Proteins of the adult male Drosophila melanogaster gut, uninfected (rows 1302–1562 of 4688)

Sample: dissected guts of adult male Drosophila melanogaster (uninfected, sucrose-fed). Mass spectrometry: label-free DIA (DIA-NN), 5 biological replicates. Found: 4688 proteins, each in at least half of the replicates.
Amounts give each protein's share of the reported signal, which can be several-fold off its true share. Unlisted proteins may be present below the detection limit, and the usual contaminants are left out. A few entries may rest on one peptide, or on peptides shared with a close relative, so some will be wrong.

1302. lqfR, Liquid facets-Related, isoform D — 100 ppm
1303. larp, La-related protein 1 — 99 ppm
1304. Chro, Chromator, isoform A — 99 ppm
1305. ens, Ensconsin, isoform F — 99 ppm
1306. anon-WO0140519.73, CG7953 protein — 99 ppm
1307. Spn42Da, Serpin 4 — 99 ppm
1308. Dmel\CG11444, GM14292p — 99 ppm
1309. Dmel\CG2681, E3 ubiquitin-protein ligase — 99 ppm
1310. mRpL15, 39S ribosomal protein L15, mitochondrial — 99 ppm
1311. ck, Myosin-VIIa — 99 ppm
1312. Arpc3A, Actin-related protein 2/3 complex subunit 3 — 99 ppm
1313. Dmel\CG8034, Uncharacterized protein, isoform A — 99 ppm
1314. Dmel\CG18081, Zinc finger protein 706 — 99 ppm
1315. Dmel\CG30392, Uncharacterized protein, isoform A — 99 ppm
1316. Prat, Amidophosphoribosyltransferase — 98 ppm
1317. HP1b, FI06908p — 98 ppm
1318. Rheb, GTP-binding protein Rheb homolog — 98 ppm
1319. Rnp4F, RNA-binding protein 4F — 98 ppm
1320. Ppat-Dpck, Bifunctional phosphopantetheine adenylyltransferase - Dephospho-CoA kinase — 98 ppm
1321. Tsp42Ee, Tetraspanin — 98 ppm
1322. AP-1-2beta, AP complex subunit beta — 98 ppm
1323. Nop56, Nucleolar protein 56 — 98 ppm
1324. Prx6005, Peroxiredoxin 6005 — 98 ppm
1325. SmD1, Probable small nuclear ribonucleoprotein Sm D1 — 97 ppm
1326. Dmel\CG7382, Mitochondrial import inner membrane translocase subunit Tim21 — 97 ppm
1327. CASK, Peripheral plasma membrane protein CASK — 97 ppm
1328. Ccs, Superoxide dismutase — 97 ppm
1329. CkIIalpha, Casein kinase II subunit alpha — 97 ppm
1330. AP-2alpha, AP-2 complex subunit alpha — 97 ppm
1331. Caf1-180, Chromatin assembly factor 1, p180 subunit — 97 ppm
1332. htk, Hat-trick, isoform D — 97 ppm
1333. Hykk, Hydroxylysine kinase — 97 ppm
1334. Dmel\CG6299, RH52220p — 97 ppm
1335. CG17931, Putative SERF-like protein — 96 ppm
1336. TrpRS, Tryptophan--tRNA ligase — 96 ppm
1337. Hacd1, Very-long-chain (3R)-3-hydroxyacyl-CoA dehydratase — 96 ppm
1338. Ae2, Anion exchange protein — 96 ppm
1339. bsf, Bicoid stability factor — 96 ppm
1340. Dmel\CG11594, FGGY carbohydrate kinase domain-containing protein — 96 ppm
1341. MSBP, LD12946p — 96 ppm
1342. CG33254, Uncharacterized protein, isoform A — 96 ppm
1343. mRpS17, GEO07594p1 — 95 ppm
1344. CG1961, apyrase — 95 ppm
1345. Mtr3, FI01414p — 95 ppm
1346. Pp2A-29B, Serine/threonine-protein phosphatase PP2A 65 kDa regulatory subunit — 95 ppm
1347. ND-23, NADH dehydrogenase (ubiquinone) 23 kDa subunit — 95 ppm
1348. Uch-L5, Ubiquitin carboxyl-terminal hydrolase — 95 ppm
1349. nudC, Nuclear migration protein nudC — 95 ppm
1350. Capr, Caprin homolog — 95 ppm
1351. Gnpda, Glucosamine-6-phosphate deaminase — 95 ppm
1352. Nuak, Nuak1 ortholog, isoform M — 94 ppm
1353. Su(var)205, Heterochromatin protein 1 — 94 ppm
1354. CT25774, CG8997 protein — 94 ppm
1355. Dmel\CG13893, RE68566p — 94 ppm
1356. glo, AT27789p — 94 ppm
1357. kraken, Probable serine hydrolase — 94 ppm
1358. Pur-alpha, Purine-rich binding protein-alpha, isoform B — 94 ppm
1359. Yip1d1, Protein YIPF — 94 ppm
1360. Dmel\CG1648, Uncharacterized protein, isoform B — 94 ppm
1361. Abca3, ATP binding cassette subfamily A, isoform B — 94 ppm
1362. bbg, Big bang, isoform C — 94 ppm
1363. lambdaTry, LambdaTry — 94 ppm
1364. Dlic, Dynein light intermediate chain — 93 ppm
1365. Tom20, LD34461p — 93 ppm
1366. Tango5, FI17817p1 — 93 ppm
1367. CG11017, Uncharacterized protein, isoform F — 93 ppm
1368. CG2640, GH28833p — 93 ppm
1369. Cbp53E, Calbindin-32 — 93 ppm
1370. sgg, Protein kinase shaggy — 93 ppm
1371. Dmel\CG7806, LD42916p — 93 ppm
1372. Dmel\CG5112, LD38433p — 93 ppm
1373. Arp2, Actin-related protein 2 — 93 ppm
1374. Dmel\CG13369, Ribokinase — 93 ppm
1375. Dmel\CG5618, LP10922p — 93 ppm
1376. EP(3)3622, LD45603p — 93 ppm
1377. Dmel\CG18179, RE53819p — 93 ppm
1378. Tim23, SD19278p — 93 ppm
1379. Jheh2, Epoxide hydrolase — 92 ppm
1380. Noa36, Zinc finger protein 330 homolog — 92 ppm
1381. Rac2, Ras-related protein Rac2 — 92 ppm
1382. Ubc10, Ubiquitin-conjugating enzyme E2-18 kDa — 92 ppm
1383. CG7483, Eukaryotic initiation factor 4A-III — 92 ppm
1384. frj, Membrane-bound acylglycerophosphatidylinositol O-acyltransferase frj — 92 ppm
1385. Polr2B, DNA-directed RNA polymerase II subunit RPB2 — 92 ppm
1386. JYalpha, Sodium/potassium-transporting ATPase subunit alpha — 91 ppm
1387. CT19169, GH09241p — 91 ppm
1388. lectin-46Cb, AT03573p — 91 ppm
1389. Myo28B1, Myosin 28B1, isoform B — 91 ppm
1390. EMC7, ER membrane protein complex subunit 7 — 91 ppm
1391. Ech1 — 91 ppm
1392. Creld, RE58433p — 91 ppm
1393. l(3)80Fj, Lethal (3) 80Fj, isoform A — 91 ppm
1394. Polr2E, RPB5 homolog — 91 ppm
1395. Dmel\CG18747, Arrestin_C domain-containing protein — 91 ppm
1396. Dmel\CG8149, LD31448p — 91 ppm
1397. Hibadh, 3-hydroxyisobutyrate dehydrogenase, mitochondrial — 90 ppm
1398. mt:CoI, Cytochrome c oxidase subunit 1 — 90 ppm
1399. Dpck, Dephospho-CoA kinase — 90 ppm
1400. Fmo-2, Flavin-containing monooxygenase — 90 ppm
1401. Rok, Rho-associated protein kinase — 90 ppm
1402. Hrb87F, Heterogeneous nuclear ribonucleoprotein 87F — 90 ppm
1403. carboxypeptidase b1, RE13502p — 90 ppm
1404. ND-B18, NADH dehydrogenase [ubiquinone] 1 beta subcomplex subunit 7 — 90 ppm
1405. Ufc1, Ubiquitin-fold modifier-conjugating enzyme 1 — 90 ppm
1406. Adgf-D, Adenosine deaminase — 90 ppm
1407. Alp10, Alkaline phosphatase — 90 ppm
1408. CG18238, GH28815p — 90 ppm
1409. Akap200, A-kinase anchor protein 200 — 90 ppm
1410. GstD7/GstD4/GstD2, Glutathione S-transferase D7 — 90 ppm
1411. CG7872, DnaJ homolog subfamily C member 25 homolog — 89 ppm
1412. Vha100-1, V-type proton ATPase subunit a — 89 ppm
1413. trsn, Translin — 89 ppm
1414. Dmel\CG6195, AT06125p — 89 ppm
1415. Dhpr, Dihydropteridine reductase — 89 ppm
1416. 152078_at, glutaryl-CoA dehydrogenase (ETF) — 89 ppm
1417. Dmel\CG5162, FI01450p — 89 ppm
1418. Cortactin, Cortactin, isoform A — 89 ppm
1419. HUWE1, HECT-type E3 ubiquitin transferase — 88 ppm
1420. Pka-C1, cAMP-dependent protein kinase catalytic subunit 1 — 88 ppm
1421. lap, Phosphatidylinositol-binding clathrin assembly protein LAP — 88 ppm
1422. Rpn12, 26S proteasome non-ATPase regulatory subunit 8 — 88 ppm
1423. NUCB1, Nucleobindin 1 — 88 ppm
1424. Rop, Protein ROP — 88 ppm
1425. Ho, Heme oxygenase — 87 ppm
1426. Dmel\CG44014, Uncharacterized protein — 87 ppm
1427. Dmel\CG8993, GEO01508p1 — 87 ppm
1428. Ciao1, Probable cytosolic iron-sulfur protein assembly protein Ciao1 — 87 ppm
1429. Dmel\CG6230, FI03653p — 87 ppm
1430. BP1079, GEO11132p1 — 87 ppm
1431. BcDNA:RH54117, Uncharacterized protein, isoform C — 87 ppm
1432. CG5721, Armadillo repeat-containing protein 6 homolog — 87 ppm
1433. Ubc4, Ubiquitin-conjugating enzyme E2-22 kDa — 87 ppm
1434. rump, FI21236p1 — 87 ppm
1435. Cyp4p1, Cytochrome P450 4p1 — 87 ppm
1436. S-Lap7, Cytosol aminopeptidase — 86 ppm, found in 4 of 5
1437. drn, Doctor no, isoform B — 86 ppm
1438. Npc2a, NPC intracellular cholesterol transporter 2 homolog a — 86 ppm
1439. CT15357, RE54577p — 86 ppm
1440. Acp76A, Accessory gland protein Acp76A — 86 ppm
1441. eIF5B, Eukaryotic translation initiation factor 5B — 86 ppm
1442. eIF5, Eukaryotic translation initiation factor 5 — 86 ppm
1443. CG30022;CG30023, Persulfide dioxygenase ETHE1, mitochondrial — 86 ppm
1444. BcDNA:RE07994, Nucleolar protein 16 — 86 ppm
1445. Pak3, Non-specific serine/threonine protein kinase — 85 ppm
1446. Rpn9, 26S proteasome non-ATPase regulatory subunit 13 — 85 ppm
1447. Papss, PAPS synthetase, isoform D — 85 ppm
1448. TyrRS, Tyrosine--tRNA ligase — 85 ppm
1449. Dmel\CG9399, Mitochondrial pyruvate carrier — 85 ppm
1450. Acox57D-p, Acyl-coenzyme A oxidase — 85 ppm
1451. PPO1, tyrosinase — 85 ppm
1452. Usp7, Ubiquitin carboxyl-terminal hydrolase 7 — 85 ppm
1453. Ar5, LD24679p — 85 ppm
1454. Nrg, Neuroglian — 85 ppm
1455. Dmel\CG14544, tRNA (adenine(58)-N(1))-methyltransferase catalytic subunit TRMT61A — 84 ppm
1456. RpLP2, Large ribosomal subunit protein P2 — 84 ppm
1457. Pp1-13C, Serine/threonine-protein phosphatase alpha-3 isoform — 84 ppm
1458. Dmel\CG42376, GH09380p1 — 84 ppm
1459. Syx13, LD27581p — 84 ppm
1460. Gart, Trifunctional purine biosynthetic protein adenosine-3 — 84 ppm
1461. Dmel\CG5973, HL01515p — 84 ppm
1462. Etf-QO, Electron transfer flavoprotein-ubiquinone oxidoreductase — 84 ppm
1463. GATAe, GATAe, isoform A — 84 ppm
1464. Rad23, UV excision repair protein RAD23 — 84 ppm
1465. Sod3, Extracellular superoxide dismutase [Cu-Zn] — 84 ppm
1466. Pfdn1, GEO07746p1 — 84 ppm
1467. Ank, Ankyrin, isoform B — 83 ppm
1468. rl, Mitogen-activated protein kinase ERK-A — 83 ppm
1469. Hmt-1, ATP-binding cassette sub-family B member 6 — 83 ppm
1470. mrva, Lysosomal dipeptide transporter MFSD1 — 83 ppm
1471. Prip, MIP17260p — 83 ppm
1472. Dmel\CG11771, LD37516p — 83 ppm
1473. ttm50, Mitochondrial import inner membrane translocase subunit TIM50-C — 83 ppm
1474. Aprt, Adenine phosphoribosyltransferase — 83 ppm
1475. Mkk4, MAP kinase kinase 4, isoform A — 83 ppm
1476. Dmel\CG30339, RE54230p — 83 ppm
1477. HisRS, Histidine--tRNA ligase — 83 ppm
1478. qm, Quemao, isoform A — 83 ppm
1479. Dhod, Dihydroorotate dehydrogenase (quinone), mitochondrial — 82 ppm
1480. Ucp4A, RH64870p — 82 ppm
1481. AIMP1, AaRS-interacting multifunctional protein 1 — 82 ppm
1482. MAPk-Ak2, MAP kinase-activated protein kinase 2 — 82 ppm
1483. tral, Trailer hitch, isoform H — 82 ppm
1484. Rpt5, 26S proteasome regulatory complex subunit p50 — 82 ppm
1485. nrv2, Sodium/potassium-transporting ATPase subunit beta-2 — 82 ppm, found in 4 of 5
1486. elm, Ethanol sensitive with low memory, isoform A — 82 ppm
1487. Pkn, Serine/threonine-protein kinase N — 82 ppm
1488. yata, N-terminal kinase-like protein — 81 ppm
1489. Tmem208, Transmembrane protein 208 — 81 ppm
1490. Nup358, E3 SUMO-protein ligase RanBP2 — 81 ppm
1491. Dmel\CG18135, Glycerophosphocholine phosphodiesterase — 81 ppm
1492. CT24026, Alpha-galactosidase — 81 ppm
1493. Vps60, Charged multivesicular body protein 5 — 81 ppm
1494. CAH2, Carbonic anhydrase 2, isoform A — 81 ppm
1495. Sh3beta, SH3 domain-binding glutamic acid-rich protein homolog — 81 ppm
1496. BEST:GH11240, Bifunctional purine biosynthesis protein ATIC — 81 ppm
1497. Dmel\CG10512, Uncharacterized protein, isoform A — 81 ppm
1498. Top2, DNA topoisomerase 2 — 81 ppm
1499. Top1, DNA topoisomerase 1 — 81 ppm
1500. Dmel\CG1703, ATP-binding cassette sub-family F member 1 — 81 ppm
1501. tartan/capricious-like, RE09008p — 80 ppm
1502. Faf2, Fas-associated factor 2, isoform A — 80 ppm
1503. Pvr, PDGF-and VEGF-receptor related, isoform J — 80 ppm
1504. Scp1, GH15296p — 80 ppm
1505. Pp2B-14D/CanA-14F, Serine/threonine-protein phosphatase 2B catalytic subunit 2 — 80 ppm
1506. Sap-r, BcDNA.GH08312 — 80 ppm
1507. san, Probable N-acetyltransferase san — 80 ppm
1508. Dmel\CG1407, Palmitoyltransferase — 80 ppm
1509. didum, Dilute class unconventional myosin, isoform C — 80 ppm
1510. Scox, AT19154p — 80 ppm
1511. gish, Gilgamesh, isoform L — 80 ppm
1512. Coq8, Coenzyme Q8 — 80 ppm
1513. AP-1mu, Adaptor protein complex 1, mu subunit — 80 ppm
1514. P5CDh1, Multifunctional fusion protein — 80 ppm
1515. CG31063, Uridine diphosphate glucose pyrophosphatase NUDT14 — 79 ppm
1516. alphaSnap, Alpha-soluble NSF attachment protein — 79 ppm
1517. Hip1, Huntingtin interacting protein 1 — 79 ppm
1518. Lfg, AT21555p — 79 ppm
1519. CG14729, RNA helicase aquarius — 79 ppm
1520. tko, Small ribosomal subunit protein uS12m — 79 ppm
1521. CG11740, RE08932p — 79 ppm
1522. lqf, FI19443p1 — 79 ppm
1523. Prosalpha5, Proteasome subunit alpha type-5 — 79 ppm
1524. Rap2l, Small monomeric GTPase — 79 ppm
1525. nes, Lysophospholipid acyltransferase 5 — 79 ppm
1526. ArgRS, Probable arginine--tRNA ligase, cytoplasmic — 79 ppm
1527. Arf6, ADP-ribosylation factor 6 — 79 ppm
1528. Dmel\CG6707, Phosphatidylinositol-4,5-bisphosphate 4-phosphatase — 79 ppm
1529. BcDNA:RE30346, Uncharacterized protein, isoform C — 79 ppm
1530. CG7194, Cyclic GMP-AMP synthase-like protein — 79 ppm
1531. mRpL20, Large ribosomal subunit protein bL20m — 78 ppm
1532. TpnC73F, Troponin C, isoform 3 — 78 ppm
1533. HIPP1, FI23914p1 — 78 ppm
1534. atl, Atlastin — 78 ppm
1535. if, Integrin alpha-PS2 — 78 ppm
1536. Dmel\CG15255, Metalloendopeptidase — 78 ppm
1537. Nasp, Nuclear autoantigenic sperm protein homolog — 78 ppm
1538. anon-35F/36A, NIF3-like protein 1 — 78 ppm
1539. CG10727, Uncharacterized protein, isoform A — 78 ppm
1540. dlg1, Disks large 1 tumor suppressor protein — 77 ppm
1541. mRpL40, Mitochondrial ribosomal protein L40 — 77 ppm
1542. KCNQ, KCNQ potassium channel, isoform F — 77 ppm
1543. gas, carboxylesterase — 77 ppm
1544. Nsun2, tRNA (cytosine(34)-C(5))-methyltransferase — 77 ppm
1545. AMPKalpha, AMP-activated protein kinase alpha subunit, isoform A — 77 ppm
1546. Yp1, Vitellogenin-1 — 77 ppm, found in 4 of 5
1547. Usp5, Ubiquitin carboxyl-terminal hydrolase — 77 ppm
1548. Dmel\CG17224, FI09636p — 77 ppm
1549. r-l, Uridine 5'-monophosphate synthase — 77 ppm
1550. TM9SF2, Transmembrane 9 superfamily member — 77 ppm
1551. papi, Tudor and KH domain-containing protein homolog — 77 ppm
1552. Dap160, Dynamin associated protein 160, isoform D — 77 ppm
1553. Tim14, Mitochondrial import inner membrane translocase subunit TIM14 — 76 ppm
1554. Ars2, Serrate RNA effector molecule homolog — 76 ppm
1555. Galt, Probable galactose-1-phosphate uridylyltransferase — 76 ppm
1556. CG8306, Putative fatty acyl-CoA reductase CG8306 — 76 ppm
1557. Dmel\CG15117, Beta-glucuronidase — 76 ppm
1558. Cbp80, Nuclear cap-binding protein subunit 1 — 76 ppm
1559. Drp1, Dynamin-1-like protein — 76 ppm
1560. Sac1, Phosphatidylinositol-3-phosphatase SAC1 — 76 ppm
1561. mRpL45, Large ribosomal subunit protein mL45 — 76 ppm
1562. Dmel\CG1309, GH07444p — 76 ppm